## Ca6, Carbonic anhydrase in Rattus norvegicus [F1LQ08]

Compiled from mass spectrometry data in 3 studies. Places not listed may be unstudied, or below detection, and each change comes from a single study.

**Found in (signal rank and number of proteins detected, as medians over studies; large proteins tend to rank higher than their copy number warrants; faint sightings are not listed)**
- saliva: rank 4 of 360 (1 study)
- submandibular gland: rank 17 of 4700 (1 study)
- urine: rank 570 of 1900 (1 study)